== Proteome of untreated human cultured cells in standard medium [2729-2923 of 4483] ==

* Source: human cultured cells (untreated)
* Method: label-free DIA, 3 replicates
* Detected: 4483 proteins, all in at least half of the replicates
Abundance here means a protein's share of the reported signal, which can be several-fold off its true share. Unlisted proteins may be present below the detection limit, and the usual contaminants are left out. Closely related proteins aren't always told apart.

2729. DNA-directed RNA polymerase III subunit RPC6 (POLR3F) [Q9H1D9]  46 ppm
2730. Adaptin ear-binding coat-associated protein 2 (NECAP2) [Q9NVZ3]  46 ppm
2731. Polyribonucleotide 5'-hydroxyl-kinase Clp1 (CLP1) [Q92989]  46 ppm
2732. RNA cytidine acetyltransferase (NAT10) [Q9H0A0]  46 ppm
2733. Ribosome-releasing factor 2, mitochondrial (GFM2) [Q969S9]  46 ppm
2734. DNA-directed RNA polymerase III subunit RPC2 (POLR3B) [Q9NW08]  46 ppm
2735. Squalene monooxygenase (SQLE) [Q14534]  46 ppm
2736. BAR/IMD domain-containing adapter protein 2 (BAIAP2) [Q9UQB8]  46 ppm
2737. Beta-1,4-galactosyltransferase 1 (B4GALT1) [P15291]  46 ppm
2738. maleylacetoacetate isomerase (GSTZ1) [A0A0C4DFM0]  46 ppm
2739. Actin-related protein 2/3 complex subunit 1B (ARPC1B) [O15143]  46 ppm
2740. Melanoma-associated antigen D1 (MAGED1) [Q9Y5V3]  46 ppm
2741. Glutamate--cysteine ligase catalytic subunit (GCLC) [P48506]  46 ppm
2742. Rab GTPase-binding effector protein 1 (RABEP1) [Q15276]  46 ppm
2743. MAGUK p55 subfamily member 2 (MPP2) [Q14168]  46 ppm
2744. Estradiol 17-beta-dehydrogenase 11 (HSD17B11) [Q8NBQ5]  46 ppm
2745. Tissue alpha-L-fucosidase (FUCA1) [P04066]  46 ppm
2746. Spliceosome-associated protein CWC27 homolog (CWC27) [Q6UX04]  46 ppm
2747. Putative ATP-dependent RNA helicase DHX57 (DHX57) [Q6P158]  46 ppm
2748. Protein FAM114A2 (FAM114A2) [Q9NRY5]  46 ppm
2749. Alpha-synuclein (SNCA) [P37840]  46 ppm
2750. LYR motif-containing protein 2 (LYRM2) [Q9NU23]  46 ppm
2751. V-type proton ATPase subunit H (ATP6V1H) [Q9UI12]  46 ppm
2752. YTH domain-containing family protein 3 (YTHDF3) [Q7Z739]  46 ppm
2753. Serine/threonine-protein kinase N1 (PKN1) [Q16512]  46 ppm
2754. Dual specificity protein phosphatase 9 (DUSP9) [Q99956]  46 ppm
2755. Tetratricopeptide repeat protein 9C (TTC9C) [H0YDR3]  46 ppm
2756. LIM and senescent cell antigen-like-containing domain protein 1 (LIMS1) [P48059]  46 ppm
2757. Protein phosphatase EYA3 (EYA3) [Q99504]  46 ppm
2758. Dihydroxyacetone phosphate acyltransferase (GNPAT) [O15228]  46 ppm
2759. Serine hydrolase RBBP9 (RBBP9) [O75884]  46 ppm
2760. D-aminoacyl-tRNA deacylase 1 (DTD1) [Q8TEA8]  46 ppm
2761. Phospholipase A-2-activating protein (PLAA) [Q9Y263]  46 ppm
2762. DnaJ homolog subfamily C member 11 (DNAJC11) [Q9NVH1]  45 ppm
2763. Ribosome biogenesis protein BOP1 (BOP1) [Q14137]  45 ppm
2764. Reduced folate transporter (SLC19A1) [P41440]  45 ppm
2765. Centrosomal protein of 170 kDa (CEP170) [Q5SW79]  45 ppm
2766. Coiled-coil domain-containing protein 93 (CCDC93) [Q567U6]  45 ppm
2767. RCC1-like G exchanging factor-like protein (RCC1L) [Q96I51]  45 ppm
2768. Long-chain-fatty-acid--CoA ligase 1 (ACSL1) [P33121]  45 ppm
2769. Inhibitor of nuclear factor kappa-B kinase subunit alpha (CHUK) [O15111]  45 ppm
2770. Vesicle transport protein GOT1B (GOLT1B) [Q9Y3E0]  45 ppm
2771. V-type proton ATPase subunit D (ATP6V1D) [Q9Y5K8]  45 ppm
2772. Nucleoporin p58/p45 (NUP58) [Q9BVL2]  45 ppm
2773. Histone acetyltransferase p300 (EP300) [Q09472]  45 ppm
2774. Corrinoid adenosyltransferase MMAB (MMAB) [Q96EY8]  45 ppm
2775. CCA tRNA nucleotidyltransferase 1, mitochondrial (TRNT1) [Q96Q11]  45 ppm
2776. Delta-1-pyrroline-5-carboxylate dehydrogenase, mitochondrial (ALDH4A1) [P30038]  45 ppm
2777. Mitotic spindle assembly checkpoint protein MAD1 (MAD1L1) [Q9Y6D9]  45 ppm
2778. Crooked neck-like protein 1 (CRNKL1) [Q9BZJ0]  45 ppm
2779. DNA polymerase delta subunit 3 (POLD3) [Q15054]  45 ppm
2780. Cytoplasmic linker associated protein 2 (CLASP2) [A0A804HJG7]  45 ppm
2781. Leucine-rich repeat protein SHOC-2 (SHOC2) [Q9UQ13]  45 ppm
2782. WASH complex subunit 5 (WASHC5) [Q12768]  45 ppm
2783. Charged multivesicular body protein 4a (CHMP4A) [Q9BY43]  45 ppm
2784. Paladin (PALD1) [Q9ULE6]  45 ppm
2785. E3 ubiquitin-protein ligase Midline-1 (MID1) [O15344]  45 ppm
2786. Metal cation symporter ZIP14 (SLC39A14) [Q15043]  45 ppm
2787. Lysine-specific demethylase 3B (KDM3B) [Q7LBC6]  45 ppm
2788. Segment polarity protein dishevelled homolog DVL-2 (DVL2) [O14641]  45 ppm
2789. Methylthioribulose-1-phosphate dehydratase (APIP) [Q96GX9]  45 ppm
2790. Nucleoredoxin (NXN) [Q6DKJ4]  45 ppm
2791. CDK-activating kinase assembly factor MAT1 (MNAT1) [P51948]  44 ppm
2792. Myelin protein zero-like protein 1 (MPZL1) [O95297]  44 ppm
2793. Zinc finger protein-like 1 (ZFPL1) [O95159]  44 ppm
2794. Atlastin-3 (ATL3) [Q6DD88]  44 ppm
2795. RNA-binding protein 27 (RBM27) [Q9P2N5]  44 ppm
2796. Proteasomal ATPase-associated factor 1 (PAAF1) [Q9BRP4]  44 ppm
2797. Septin-8 (SEPTIN8) [Q92599]  44 ppm
2798. ATPase family gene 2 protein homolog A (AFG2A) [Q8NB90]  44 ppm
2799. Microtubule-associated protein 1S (MAP1S) [Q66K74]  44 ppm
2800. Cytosolic phospholipase A2 (PLA2G4A) [P47712]  44 ppm
2801. Nuclear pore complex protein Nup107 (NUP107) [P57740]  44 ppm
2802. Acyl-coenzyme A diphosphatase NUDT19 (NUDT19) [A8MXV4]  44 ppm
2803. Kinetochore-associated protein 1 (KNTC1) [P50748]  44 ppm
2804. DNA replication ATP-dependent helicase/nuclease DNA2 (DNA2) [P51530]  44 ppm
2805. tRNA (uracil-5-)-methyltransferase homolog A (TRMT2A) [Q8IZ69]  44 ppm
2806. Mitochondrial import inner membrane translocase subunit Tim10 (TIMM10) [P62072]  44 ppm
2807. Nitric oxide-associated protein 1 (NOA1) [Q8NC60]  44 ppm
2808. Ubiquilin-4 (UBQLN4) [Q9NRR5]  44 ppm
2809. Cytosolic Fe-S cluster assembly factor NUBP1 (NUBP1) [P53384]  44 ppm
2810. Transcription initiation factor IIA subunit 2 (GTF2A2) [P52657]  44 ppm
2811. Zinc finger CCCH-type antiviral protein 1-like (ZC3HAV1L) [Q96H79]  44 ppm
2812. SR-related and CTD-associated factor 4 (SCAF4) [O95104]  44 ppm
2813. Cyclin-A2 (CCNA2) [P20248]  44 ppm
2814. V-type proton ATPase subunit F (ATP6V1F) [Q16864]  44 ppm
2815. Sideroflexin-4 (SFXN4) [Q6P4A7]  44 ppm
2816. Vacuolar protein sorting-associated protein 51 homolog (VPS51) [Q9UID3]  44 ppm
2817. Heterochromatin protein 1-binding protein 3 (HP1BP3) [Q5SSJ5]  44 ppm
2818. Enoyl-[acyl-carrier-protein] reductase, mitochondrial (MECR) [Q9BV79]  44 ppm
2819. Negative elongation factor C/D (NELFCD) [Q8IXH7]  44 ppm
2820. Sorting nexin-9 (SNX9) [Q9Y5X1]  44 ppm
2821. Abl interactor 1 (ABI1) [Q8IZP0]  44 ppm
2822. Alpha-ketoglutarate dehydrogenase component 4 (KGD4) [P82909]  44 ppm
2823. Serine/threonine-protein kinase PLK1 (PLK1) [P53350]  44 ppm
2824. Activating signal cointegrator 1 (TRIP4) [Q15650]  44 ppm
2825. Translation initiation factor IF-2, mitochondrial (MTIF2) [P46199]  44 ppm
2826. Mitochondrial intermediate peptidase (MIPEP) [Q99797]  44 ppm
2827. Protein LZIC (LZIC) [Q8WZA0]  44 ppm
2828. Decreased expression in renal and prostate cancer protein (DERPC) [P0CG12]  44 ppm
2829. Transcription initiation factor TFIID subunit 9 (TAF9) [Q16594]  44 ppm
2830. GTP:AMP phosphotransferase AK3, mitochondrial (AK3) [Q9UIJ7]  44 ppm
2831. Gem-associated protein 7 (GEMIN7) [Q9H840]  44 ppm
2832. 2-amino-3-ketobutyrate coenzyme A ligase, mitochondrial (GCAT) [O75600]  44 ppm
2833. Lipolysis-stimulated lipoprotein receptor (LSR) [Q86X29]  43 ppm
2834. Glycogen synthase kinase-3 beta (GSK3B) [P49841]  43 ppm
2835. Ribosome assembly protein METTL17, mitochondrial (METTL17) [Q9H7H0]  43 ppm
2836. Negative elongation factor A (NELFA) [Q9H3P2]  43 ppm
2837. Biogenesis of lysosome-related organelles complex 1 subunit 3 (BLOC1S3) [Q6QNY0]  43 ppm
2838. General transcription factor 3C polypeptide 1 (GTF3C1) [Q12789]  43 ppm
2839. PAX3- and PAX7-binding protein 1 (PAXBP1) [Q9Y5B6]  43 ppm
2840. Structural maintenance of chromosomes flexible hinge domain-containing protein 1 (SMCHD1) [A6NHR9]  43 ppm
2841. Fas apoptotic inhibitory molecule 1 (FAIM) [Q9NVQ4]  43 ppm
2842. Proteasome adapter and scaffold protein ECM29 (ECPAS) [Q5VYK3]  43 ppm
2843. Mitochondrial ribosome-associated GTPase 1 (MTG1) [Q9BT17]  43 ppm
2844. RNA-binding protein Raly (RALY) [Q9UKM9]  43 ppm
2845. Inositol-tetrakisphosphate 1-kinase (ITPK1) [Q13572]  43 ppm
2846. Ribonuclease P protein subunit p14 (RPP14) [O95059]  43 ppm
2847. Desumoylating isopeptidase 1 (DESI1) [Q6ICB0]  43 ppm
2848. Ras-related GTP-binding protein C (RRAGC) [Q9HB90]  43 ppm
2849. Ubiquitin-like modifier-activating enzyme ATG7 (ATG7) [O95352]  43 ppm
2850. WD repeat-containing protein 3 (WDR3) [Q9UNX4]  43 ppm
2851. Zinc finger CCCH domain-containing protein 14 (ZC3H14) [Q6PJT7]  43 ppm
2852. Syntaxin-binding protein 2 (STXBP2) [Q15833]  43 ppm
2853. Switch-associated protein 70 (SWAP70) [Q9UH65]  43 ppm
2854. Secretory carrier-associated membrane protein 2 (SCAMP2) [O15127]  43 ppm
2855. General transcription factor 3C polypeptide 3 (GTF3C3) [Q9Y5Q9]  43 ppm
2856. Ribosome production factor 2 homolog (RPF2) [Q9H7B2]  43 ppm
2857. Ribosyldihydronicotinamide dehydrogenase [quinone] (NQO2) [P16083]  43 ppm
2858. Propionyl-CoA carboxylase beta chain, mitochondrial (PCCB) [P05166]  43 ppm
2859. Septin-6 (SEPTIN6) [Q14141]  43 ppm
2860. Branched-chain alpha-ketoacid dehydrogenase kinase (BCKDK) [O14874]  43 ppm
2861. FAD synthase (FLAD1) [Q8NFF5]  43 ppm
2862. Protein PAT1 homolog 1 (PATL1) [Q86TB9]  42 ppm
2863. Ribosome quality control complex subunit TCF25 (TCF25) [Q9BQ70]  42 ppm
2864. Coiled-coil domain-containing protein 22 (CCDC22) [O60826]  42 ppm
2865. Chromatin assembly factor 1 subunit B (CHAF1B) [Q13112]  42 ppm
2866. Bisphosphoglycerate mutase (BPGM) [P07738]  42 ppm
2867. STAGA complex 65 subunit gamma (SUPT7L) [O94864]  42 ppm
2868. Large ribosomal subunit protein mL55 (MRPL55) [Q7Z7F7]  42 ppm
2869. Ribonuclease P protein subunit p25 (RPP25) [Q9BUL9]  42 ppm
2870. WW domain-containing adapter protein with coiled-coil (WAC) [Q9BTA9]  42 ppm
2871. Adaptin ear-binding coat-associated protein 1 (NECAP1) [Q8NC96]  42 ppm
2872. Laminin subunit beta-1 (LAMB1) [P07942]  42 ppm
2873. Guanine nucleotide-binding protein G(i) subunit alpha-1 (GNAI1) [P63096]  42 ppm
2874. Myeloid leukemia factor 2 (MLF2) [Q15773]  42 ppm
2875. Gamma-adducin (ADD3) [Q9UEY8]  42 ppm
2876. Ubiquitin carboxyl-terminal hydrolase 24 (USP24) [Q9UPU5]  42 ppm
2877. Serine/threonine-protein phosphatase 2A 65 kDa regulatory subunit A beta isoform (PPP2R1B) [P30154]  42 ppm
2878. Huntingtin-interacting protein 1-related protein (HIP1R) [O75146]  42 ppm
2879. Cytosolic purine 5'-nucleotidase (NT5C2) [P49902]  42 ppm
2880. Nucleobindin-1 (NUCB1) [Q02818]  42 ppm
2881. Transmembrane protein 160 (TMEM160) [Q9NX00]  42 ppm
2882. Rho-associated protein kinase 1 (ROCK1) [Q13464]  42 ppm
2883. Protein strawberry notch homolog 1 (SBNO1) [A3KN83]  42 ppm
2884. tRNA (guanine-N(7)-)-methyltransferase non-catalytic subunit WDR4 (WDR4) [P57081]  42 ppm
2885. U5 small nuclear ribonucleoprotein TSSC4 (TSSC4) [Q9Y5U2]  42 ppm
2886. Mitochondrial carnitine/acylcarnitine carrier protein (SLC25A20) [O43772]  42 ppm
2887. Forkhead box protein K2 (FOXK2) [Q01167]  42 ppm
2888. A-kinase anchoring protein 9 (AKAP9) [A0A0A0MRF6]  42 ppm
2889. Rho-related GTP-binding protein RhoG (RHOG) [P84095]  42 ppm
2890. Cell division cycle protein 20 homolog (CDC20) [Q12834]  42 ppm
2891. DNA-directed RNA polymerase III subunit RPC5 (POLR3E) [Q9NVU0]  42 ppm
2892. Helicase MOV-10 (MOV10) [Q9HCE1]  42 ppm
2893. Transcription termination factor 2 (TTF2) [Q9UNY4]  42 ppm
2894. Prolyl endopeptidase-like (PREPL) [Q4J6C6]  41 ppm
2895. Protein kinase C and casein kinase substrate in neurons protein 3 (PACSIN3) [Q9UKS6]  41 ppm
2896. tRNA (34-2'-O)-methyltransferase regulator WDR6 (WDR6) [Q9NNW5]  41 ppm
2897. Protein FRA10AC1 (FRA10AC1) [Q70Z53]  41 ppm
2898. Small glutamine-rich tetratricopeptide repeat-containing protein beta (SGTB) [Q96EQ0]  41 ppm
2899. Cyclin-K (CCNK) [O75909]  41 ppm
2900. E3 ubiquitin-protein ligase makorin-2 (MKRN2) [Q9H000]  41 ppm
2901. TRAF-type zinc finger domain-containing protein 1 (TRAFD1) [O14545]  41 ppm
2902. Stromal interaction molecule 1 (STIM1) [Q13586]  41 ppm
2903. Sphingosine-1-phosphate lyase 1 (SGPL1) [O95470]  41 ppm
2904. Galactose mutarotase (GALM) [Q96C23]  41 ppm
2905. BRO1 domain-containing protein BROX (BROX) [Q5VW32]  41 ppm
2906. Deoxyribonuclease TATDN1 (TATDN1) [Q6P1N9]  41 ppm
2907. Calcineurin B homologous protein 1 (CHP1) [Q99653]  41 ppm
2908. THO complex subunit 6 (THOC6) [Q86W42]  41 ppm
2909. Poly(A) RNA polymerase, mitochondrial (MTPAP) [Q9NVV4]  41 ppm
2910. Cyclin-G-associated kinase (GAK) [O14976]  41 ppm
2911. Phosphatidylinositol-3-phosphate phosphatase MTMR1 (MTMR1) [Q13613]  41 ppm
2912. Huntingtin (HTT) [P42858]  41 ppm
2913. Serine/threonine-protein kinase TAO1 (TAOK1) [Q7L7X3]  41 ppm
2914. Phospholipid hydroperoxide glutathione peroxidase GPX4 (GPX4) [P36969]  41 ppm
2915. Ubiquitin-conjugating enzyme E2 Q1 (UBE2Q1) [Q7Z7E8]  41 ppm
2916. RING finger protein 214 (RNF214) [Q8ND24]  41 ppm
2917. NADH dehydrogenase [ubiquinone] 1 alpha subcomplex subunit 7 (NDUFA7) [O95182]  41 ppm
2918. Serine/arginine-rich splicing factor 10 (SRSF10) [O75494]  41 ppm
2919. Oxaloacetate tautomerase FAHD1, mitochondrial (FAHD1) [Q6P587]  41 ppm
2920. Heme oxygenase 1 (HMOX1) [P09601]  41 ppm
2921. Lariat debranching enzyme (DBR1) [Q9UK59]  41 ppm
2922. HCLS1-binding protein 3 (HS1BP3) [Q53T59]  41 ppm
2923. Glycogen [starch] synthase, muscle (GYS1) [P13807]  41 ppm